## Macaca mulatta SSBP1, Single-stranded DNA-binding protein, mitochondrial

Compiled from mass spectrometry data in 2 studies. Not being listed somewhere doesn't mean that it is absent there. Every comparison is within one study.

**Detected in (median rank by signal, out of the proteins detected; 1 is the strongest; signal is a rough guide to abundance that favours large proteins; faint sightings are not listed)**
heart | no. 410 of 3300 (1 study)
spleen | no. 610 of 6400 (1 study)
hypothalamus | no. 620 of 6100 (1 study)
frontal pole | no. 630 of 6000 (1 study)
fallopian tube | no. 690 of 6400 (1 study)
ovary | no. 580 of 4400 (1 study)
supramarginal gyrus | no. 720 of 6200 (1 study)
superior temporal gyrus | no. 710 of 6000 (1 study)
pituitary gland | no. 790 of 7200 (1 study)
adrenal gland | no. 860 of 7100 (1 study)
thymus | no. 850 of 6800 (1 study)
uterus | no. 750 of 4800 (1 study)
liver | no. 760 of 4900 (1 study)
ileocecum | no. 820 of 5300 (1 study)
stomach | no. 1000 of 6600 (1 study)
pancreas | no. 970 of 5300 (1 study)
femoral artery | no. 810 of 3500 (1 study)
thyroid gland | no. 1000 of 5000 (1 study)
femoral vein | no. 1100 of 3300 (1 study)
kidney | no. 1600 of 5900 (1 study)
primary visual cortex | no. 810 of 1200 (1 study)
cecum | no. 2000 of 6500 (1 study)
duodenum | no. 2000 of 5900 (1 study)
hippocampus | no. 2000 of 5800 (1 study)
skeletal muscle | no. 1200 of 2000 (1 study)
skin of back | no. 2300 of 5300 (1 study)
carotid artery | no. 2200 of 4500 (1 study)
lung | no. 2700 of 6200 (1 study)
aortic arch | no. 3100 of 4800 (1 study)